# PP_0797 – DUF2383 domain-containing protein, Pseudomonas putida [Q88PQ1]

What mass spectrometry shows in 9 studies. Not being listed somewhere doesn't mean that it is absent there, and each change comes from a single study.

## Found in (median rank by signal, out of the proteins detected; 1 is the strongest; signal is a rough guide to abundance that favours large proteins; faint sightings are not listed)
- cultured cells	no. 920 of 2000 (8 studies, middle half 590 to 1200)

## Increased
- isoprenol vs no isoprenol — Pseudomonas putida KT2440 strain HGL0640 cultured in M9 glucose medium — quantified only in 0640 isoprenol (n=3)
- 1 g/L isoprenol vs glucose — Pseudomonas putida KT2440 wild-type cells carrying plasmid pTE518 — 1.6x (n=2)
- 2 g/L isoprenol vs glucose — Pseudomonas putida KT2440 wild-type cells carrying plasmid pTE518 — 2x (n=2)
- 24 h vs 8 h in deepwell plates — Pseudomonas putida KT2440 engineered strain 2595 — 6.7x (n=3)
- 48 h vs 8 h in deepwell plates — Pseudomonas putida KT2440 engineered strain 2595 — 1.5x (n=3); this study has 2 more such comparisons

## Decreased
- acetate vs glucose as carbon source — Pseudomonas putida KT2440 wild-type strain cultures — quantified only in WT glucose (n=3)
- 50 uM PQQ vs DMSO, start-phase culture — Pseudomonas putida KT2440 cells — 1.7x (n=4)